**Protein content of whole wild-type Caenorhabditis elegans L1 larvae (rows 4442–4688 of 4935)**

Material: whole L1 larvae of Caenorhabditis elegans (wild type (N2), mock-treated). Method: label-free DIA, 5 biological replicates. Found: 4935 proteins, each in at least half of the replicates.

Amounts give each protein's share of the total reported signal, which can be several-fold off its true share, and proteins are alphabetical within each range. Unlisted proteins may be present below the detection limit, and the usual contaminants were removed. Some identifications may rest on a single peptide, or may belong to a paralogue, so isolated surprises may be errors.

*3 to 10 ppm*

| gene name | accession | description |
| --- | --- | --- |
| 2RSSE.1 | U4PAK0 | Rho-GAP domain-containing protein |
| aakg-5 | Q22022 | AMP-Activated protein Kinase Gamma subunit |
| abl-1 | P03949 | Tyrosine-protein kinase abl-1 |
| acy-3 | G5EE33 | Adenylyl CYclase |
| alfa-1 | H2KYA3 | ALS/FTD Associated gene homolog |
| aman-3 | O01574 | Alpha-mannosidase |
| angl-1 | A0A0M7RDV8 | ANGeL-like deadenylase |
| anmt-3 | Q22279 | Amine N-MethylTransferase |
| aqp-1 | Q8IG23 | AQuaPorin or aquaglyceroporin related |
| asp-12 | O01531 | ASpartyl Protease |
| B0393.9 | A7LPF5 | Insulin/EGF-Receptor L Domain protein |
| bed-1 | Q8MYP3 | BED-type zinc finger putative transcription factor |
| C03H5.5 | O16656 | TPR_REGION domain-containing protein |
| C04C11.1 | Q17625 | SCP domain-containing protein |
| C04F12.5 | Q9XVE8 | Activin_recp domain-containing protein |
| C05C10.2 | Q09449 | Uncharacterized ATP-dependent helicase C05C10.2 |
| C07E3.9 | Q17790 | Phospholipase A(2) |
| C14B9.2 | P34329 | Probable protein disulfide-isomerase A4 |
| C14H10.2 | G5EDI1 | JAKMIP_CC3 domain-containing protein |
| C16D9.4 | Q22898 | Alpha-1,6-mannosyl-glycoprotein 2-beta-N-acetylglucosaminyltransferase |
| C17D12.7 | O62071 | PeriCentriolar MatriX Deficient |
| C18D4.6 | O45263 | Transposase |
| C25E10.8 | Q18157 | TIL domain-containing protein |
| C28G1.6 | Q8MQB4 | RING-type domain-containing protein |
| C29F9.6 | Q9TZB9 | histone acetyltransferase |
| C30F2.4 | Q7YX86 | Neuropeptide-Like Protein |
| C33D9.6 | Q18377 | Protein CASP |
| C34B7.2 | P90770 | SAC domain-containing protein |
| C35A11.4 | O16547 | Major facilitator superfamily (MFS) profile domain-containing protein |
| C35E7.6 | O61770 | CABIT domain-containing protein |
| C37A2.8 | O01506 | Coiled-coil domain-containing protein 174 |
| C39D10.2 | Q18525 | Neuronal small secreted protein |
| C39D10.3 | Q18524 | ethanolamine-phosphate cytidylyltransferase |
| C42D4.2 | Q18573 | Carboxylesterase type B domain-containing protein |
| C44B11.4 | Q95QZ6 | UPF0506 domain-containing protein |
| C44C10.11 | Q5TYJ7 | Rhoptry protein |
| C49A9.4 | O44152 | Cadherin domain-containing protein |
| C49H3.4 | Q9GYQ8 | Sm domain-containing protein |
| C50B6.3 | O17689 | DUF3452 domain-containing protein |
| C50F4.12 | Q18746 | Transcription termination factor 3, mitochondrial |
| C53A5.6 | O17698 | RING-type domain-containing protein |
| cat-2 | P90986 | Tyrosine 3-monooxygenase |
| catp-1 | G5EBE7 | Cation transporting ATPase |
| cdc-6 | P91155 | Cell Division Cycle related |
| cdh-10 | Q5F4U0 | CaDHerin family |
| cdt-1 | Q86S68 | CDT (S. pombe CDC10 Dependent Transcript) homolog |
| cey-2 | P91306 | C. Elegans Y-box |
| clec-3 | O17155 | C-type LECtin |
| clec-86 | Q18821 | C-type LECtin |
| clp-2 | Q22143 | CaLPain family |
| col-103 | O45114 | COLlagen |
| col-99 | O76368 | Putative cuticle collagen 99 |
| cpt-5 | G5EG54 | Carnitine Palmitoyl Transferase |
| csk-1 | G5ECJ6 | Tyrosine-protein kinase csk-1 |
| cyk-1 | H2KYI3 | CYtoKinesis defect |
| cyp-32a1 | Q27472 | CYtochrome P450 family |
| D1007.5 | H2KZB3 | TMEM (Human TransMEMbrane protein) homolog |
| D1086.8 | Q7YX57 | T20D4.11-like domain-containing protein |
| D2030.11 | Q8MQ89 | Centromere/kinetochore protein zw10 homolog |
| dhcr-7 | G5ED82 | DeHydroCholesterol Reductase |
| dod-22 | D5MCV0 | Downstream Of DAF-16 (Regulated by DAF-16) |
| dpy-14 | G5EEB6 | COLlagen structural |
| duo-3 | U4PBM0 | Deubiquitylating with USP/UBP and OTU domains |
| E01G6.2 | Q19022 | Uncharacterized protein |
| E03H4.8 | O17742 | COPA/B second beta-propeller domain-containing protein |
| eff-1 | G5EBM0 | EFF-1B |
| egl-15 | A0A0K3AVM0 | Uncharacterized protein |
| egrh-3 | U4PLQ8 | EGR (Early Growth factor Response factor) Homolog |
| eng-1 | Q8TA65 | Endo-b-N-acetylGlucosaminidase |
| ercc-1 | Q93456 | ERCC (DNA excision repair protein) homolog |
| F02C12.1 | Q19107 | ZZ-type domain-containing protein |
| F07C6.4 | A0A061ACE0 | FERM domain-containing protein |
| F08D12.2 | P91237 | CC domain-containing protein |
| F10G7.9 | H2KZP9 | C3H1-type domain-containing protein |
| F18F11.1 | P91262 | Peroxisomal membrane protein 4 |
| F19C7.4 | Q19590 | Serine protease K12H4.7 |
| F21C10.10 | Q19660 | 3-hydroxyacyl-CoA dehydrogenase NAD binding domain-containing protein |
| F25E5.5 | O76651 | F-box domain-containing protein |
| F26E4.7 | P90848 | FAS1 domain-containing protein |
| F26F2.7 | Q9U3H8 | Protein TAPT1 homolog |
| F26G1.2 | D9N119 | DUF4316 domain-containing protein |
| F26H9.2 | P91855 | Phosphatase and actin regulator 2 |
| F27E5.7 | A5Z2S2 | DUF2147 domain-containing protein |
| F35D2.3 | Q20043 | EGF-like domain-containing protein |
| F35F10.1 | Q9GYT3 | PAW domain-containing protein |
| F36H9.4 | O16620 | TIL domain-containing protein |
| F38B7.2 | A5Z2T1 | CX domain-containing protein |
| F38E9.1 | Q20177 | PLCXc domain-containing protein |
| F39H12.1 | Q20198 | Pericentrin |
| F40G12.6 | Q20245 | T20D4.11-like domain-containing protein |
| F43H9.4 | Q95ZT6 | Glycine N-acyltransferase-like protein |
| F44G4.3 | Q20413 | Uncharacterized protein |
| F46G10.2 | Q20477 | SEFIR domain-containing protein |
| F52B5.3 | Q20644 | Probable ATP-dependent RNA helicase spindle-E |
| F53C11.4 | Q93762 | SH2 domain-containing protein |
| F54B11.9 | Q20743 | CUB domain-containing protein |
| F55A4.7 | Q94242 | Ovule protein |
| F55C12.5 | H2L080 | SMP-LTD domain-containing protein |
| F59A6.5 | Q21025 | Phorbol-ester/DAG-type domain-containing protein |
| F59B1.10 | Q8IA57 | CHK kinase-like domain-containing protein |
| fbxa-190 | O61758 | F-box A protein |
| fbxa-219 | Q4W5Q7 | F-box A protein |
| fbxa-59 | Q9TZ27 | F-box A protein |
| fbxa-63 | Q95Y64 | F-box A protein |
| fbxc-2 | G5EG90 | F-box C protein |
| frm-10 | O02254 | FERM domain (Protein4.1-ezrin-radixin-moesin) family |
| frm-7 | Q9XXK4 | FERM domain (Protein4.1-ezrin-radixin-moesin) family |
| gap-3 | Q95XA9 | GTPase Activating Protein family |
| gln-6 | O02225 | GLutamiNe synthetase (Glutamate-ammonia ligase) |
| gst-29 | Q9NAB1 | Glutathione S-Transferase |
| H05C05.2 | H2L0A7 | SPK domain-containing protein |
| H18N23.2 | G5EE64 | Protein phosphatase 1 regulatory subunit |
| H41C03.1 | O76636 | CRAL-TRIO domain-containing protein |
| hlh-2 | G5EEG9 | Helix-loop-helix protein hlh-2 |
| hot-3 | Q8T3B0 | Homolog of Odr-2 (Two) |
| hpo-15 | O76383 | Amine oxidase domain-containing protein |
| hpo-26 | Q9UAV9 | CC domain-containing protein |
| ift-81 | A8DYR7 | IFT (Chlamydomonas IntraFlagellar Transport) homolog |
| ins-1 | G5EFY8 | INSulin related |
| ipla-2 | Q20500 | Intracellular phospholipase A2 |
| K01F9.2 | Q7YTL1 | Uncharacterized protein |
| K01G5.10 | Q9BI82 | Haloacid dehalogenase-like hydrolase domain-containing protein 3 |
| K05C4.7 | Q9XUU5 | Armadillo repeat-containing protein 1 |
| K05F6.10 | O44870 | MATH domain-containing protein |
| K07A1.15 | Q7YWY5 | Sm domain-containing protein |
| K07A9.3 | Q9TXI9 | CCM (Cerebral Cavernous Malformation) gene homolog |
| K07D4.5 | O76574 | S-protein homolog |
| K08E4.2 | Q21333 | Glycolipid transfer protein domain-containing protein |
| K09H9.5 | Q8IA63 | T20D4.11-like domain-containing protein |
| K11D2.1 | A0A0K3AU54 | RCC1 domain-containing protein 1 |
| K11H12.11 | Q2L6V4 | CUB_2 domain-containing protein |
| kbp-4 | Q9N2X3 | KNL (Kinetochore null) Binding Protein |
| klp-18 | G5EBX0 | Kinesin-like protein |
| lid-1 | O02218 | Abhydrolase domain-containing protein lid-1 |
| lipl-6 | E2S7J2 | Partial AB-hydrolase lipase domain-containing protein |
| lon-2 | Q18530 | LONg |
| lsy-12 | K8ERR8 | Histone acetyltransferase lsy-12 |
| M01G5.1 | O76686 | Casc1_N domain-containing protein |
| M02E1.1 | Q94290 | SRR1 domain-containing protein |
| M03F4.6 | Q23015 | EB domain-containing protein |
| M04C3.2 | G1K101 | SNF2 N-terminal domain-containing protein |
| M18.6 | Q21558 | CULT domain-containing protein |
| M79.2 | G5EE59 | Phospholipid/glycerol acyltransferase domain-containing protein |
| max-1 | G5ED24 | MAX-1A |
| mdt-27 | Q22550 | MeDiaTor |
| mel-26 | Q94420 | Protein maternal effect lethal 26 |
| mgl-1 | Q09630 | Probable metabotropic glutamate receptor mgl-1 |
| mis-12 | H2L0D9 | Human/fission yeast MIS (MInichromosome Stability) homolog |
| miz-1 | Q21970 | MIZ-type zinc finger putative transcription factor |
| mus-101 | Q20129 | BRCT domain-containing protein |
| nape-1 | Q965X7 | N-acyl-phosphatidylethanolamine-hydrolyzing phospholipase D 1 |
| nhr-88 | H2KZA1 | Nuclear Hormone Receptor family |
| nlp-16 | Q22442 | Neuropeptide-Like Protein |
| nlp-19 | Q8MQ06 | Neuropeptide-Like Protein |
| nlp-41 | Q7YX92 | Neuropeptide-Like Protein |
| nphp-4 | G5ECP0 | NePHronoPhthisis (Human kidney disease) homolog |
| par-2 | H2L089 | Uncharacterized protein |
| pgs-1 | Q9BL79 | CDP-diacylglycerol--glycerol-3-phosphate 3-phosphatidyltransferase |
| pifk-1 | Q20077 | PhosphoInositide Four Kinase (PI-4 Kinase) |
| pnc-2 | Q7YTI0 | Pyrazinamidase and NiCotinamidase |
| pole-1 | O62218 | DNA polymerase |
| pqn-21 | G5EF29 | Prion-like-(Q/N-rich)-domain-bearing protein |
| pqn-42 | A9D602 | Prion-like-(Q/N-rich)-domain-bearing protein |
| prx-1 | G5ED99 | PeRoXisome assembly factor |
| psr-1 | Q9GYI4 | Bifunctional arginine demethylase and lysyl-hydroxylase psr-1 |
| R01H10.4 | Q21622 | Uncharacterized protein |
| R06C1.6 | G5ED85 | Uncharacterized protein |
| R07B7.8 | Q21799 | Lipase_GDSL domain-containing protein |
| R10H10.4 | Q21914 | DUF3149 domain-containing protein |
| R13D7.2 | Q966G4 | T20D4.11-like domain-containing protein |
| R151.1 | A0A0K3ARA3 | Protein kinase domain-containing protein |
| rde-2 | Q19672 | SH2 domain-containing protein |
| rga-4 | Q965S4 | Rho GTPase Activating protein |
| rga-6 | O01443 | Rho GTPase Activating protein |
| sago-2 | A0A0U1RML5 | Piwi-like protein |
| scav-2 | G5EBM7 | SCAVenger receptor (CD36 family) related |
| scc-2 | Q95XZ5 | Nipped-B-like protein scc-2 |
| sek-3 | Q23326 | SAPK/ERK kinase |
| slc-17.1 | Q23514 | SLC (SoLute Carrier) homolog |
| slc-25a26 | Q18934 | SLC (SoLute Carrier) homolog |
| slc-25a46 | Q9U2J0 | SLC (SoLute Carrier) homolog |
| smgl-2 | U4PEF8 | ATP-dependent RNA helicase DHX34 |
| snpc-3.4 | Q22092 | SNAPc (Small Nuclear RNA Activating Complex) homolog |
| sod-4 | P34461 | Extracellular superoxide dismutase [Cu-Zn] |
| T05E7.3 | O01858 | WASH complex subunit strumpellin |
| T09B4.2 | O02163 | Torsin-1B |
| T16G1.6 | Q9XUP2 | CHK kinase-like domain-containing protein |
| T20D3.5 | O01256 | Solute carrier family 25 member 51 |
| T20F10.5 | Q9NAN4 | Uncharacterized protein |
| T22C1.1 | Q22662 | UBR-type domain-containing protein |
| T22D1.11 | Q9GZG9 | Carboxylesterase type B domain-containing protein |
| T25D3.4 | A0A0K3ARQ9 | Major facilitator superfamily (MFS) profile domain-containing protein |
| T26A5.8 | Q22798 | DNA polymerase epsilon subunit 3 |
| T27F6.7 | O45871 | Uncharacterized protein |
| T28B11.1 | Q22842 | F-box domain-containing protein |
| taf-6.2 | Q965Y0 | TAF (TBP-associated transcription factor) family |
| tam-1 | G5ED20 | Tandem Array expression Modifier |
| tat-2 | Q9TXV2 | Phospholipid-transporting ATPase |
| tba-6 | P91873 | Tubulin alpha chain |
| tbc-18 | Q94222 | TBC (Tre-2/Bub2/Cdc16) domain family |
| tbc-20 | Q9XWI2 | TBC (Tre-2/Bub2/Cdc16) domain family |
| thk-1 | G5EEZ5 | Thymidine kinase |
| tlp-1 | G5EGF8 | Zinc finger protein tlp-1 |
| tofu-5 | Q23096 | Twenty One u-rna (21U-RNA) biogenesis Fouled Up |
| tsct-1 | Q22544 | Protein tsct-1 |
| tsp-7 | Q9XVI4 | Tetraspanin |
| tsp-9 | Q18177 | Tetraspanin |
| ttr-22 | Q22176 | TransThyretin-Related family domain |
| ttr-43 | Q95QW9 | TransThyretin-Related family domain |
| ugt-14 | Q9TXZ5 | UDP-GlucuronosylTransferase |
| unc-13 | A0A1C3NSH2 | Uncharacterized protein |
| unc-9 | O01393 | Innexin unc-9 |
| vpat-1 | H2KYF2 | Vesicular PolyAmine Transporter |
| vps-50 | Q18602 | Related to yeast Vacuolar Protein Sorting factor |
| vps-54 | Q22639 | Vacuolar protein sorting-associated protein 54 |
| W02H5.2 | A0A1I6CMB1 | SOCS box domain-containing protein |
| W10D9.6 | C0Z1Y2 | Mediator of RNA polymerase II transcription subunit 21 |
| Y106G6G.6 | Q7YTG5 | Uncharacterized protein |
| Y111B2A.2 | Q9BHL9 | Mitochondrial cytochrome c oxidase subunit VIc/VIIs domain-containing protein |
| Y17G7B.8 | Q9XXI8 | F-box domain-containing protein |
| Y23H5B.1 | Q9N471 | DUF725 domain-containing protein |
| Y38F1A.2 | Q9XWM0 | E3 ubiquitin-protein ligase RNF170 |
| Y45G5AM.9 | Q9GUI5 | Aftiphilin clathrin-binding box domain-containing protein |
| Y47H9C.1 | Q9XWE2 | CUB_2 domain-containing protein |
| Y50D7A.1 | Q9N3K6 | Uncharacterized protein |
| Y55F3AM.5 | Q9N372 | SPIN90/Ldb17 leucine-rich domain-containing protein |
| Y57G11C.22 | O18246 | PRKCA-binding protein |
| Y58A7A.1 | D6RYD3 | Copper transport protein |
| Y59C2A.3 | Q3V5H3 | Trichohyalin |
| Y67H2A.2 | H8ESI2 | Kelch domain-containing protein 10 |
| Y70C5A.3 | A8E0Q0 | DUF38 domain-containing protein |
| Y71F9AL.10 | Q9N4I6 | E3 ubiquitin-protein ligase ZNRF1 |
| Y71F9B.13 | Q9N4F9 | NADH dehydrogenase [ubiquinone] 1 beta subcomplex subunit 7 |
| ZC239.15 | P91563 | BTB domain-containing protein |
| ZC328.3 | H2L0J6 | VASt domain-containing protein |
| ZC376.1 | G5EDJ7 | Carboxylesterase type B domain-containing protein |
| ZC581.9 | A0A1N7SYQ4 | Protein kinase domain-containing protein |
| zgpa-1 | Q18418 | Zinc finger G-PAtch domain-containing protein homolog |
| zip-4 | H2L0N3 | Transcription factor zip-4 |
| zipt-2.4 | G4SKK4 | Zrt (ZRT), Irt-(IRT-) like Protein Transporter |
| ZK121.2 | Q9N4P3 | R3H domain-containing protein |
| ZK131.11 | O62022 | Neogenin_C domain-containing protein |
| ZK154.4 | Q94313 | Uncharacterized protein |
| ZK185.1 | O44197 | C2H2-type domain-containing protein |
| ZK262.2 | Q9XTR7 | Fungal lipase-type domain-containing protein |
| ZK484.4 | Q95X55 | Uncharacterized protein |
| ZK896.5 | Q9XUA8 | CUB-like domain-containing protein |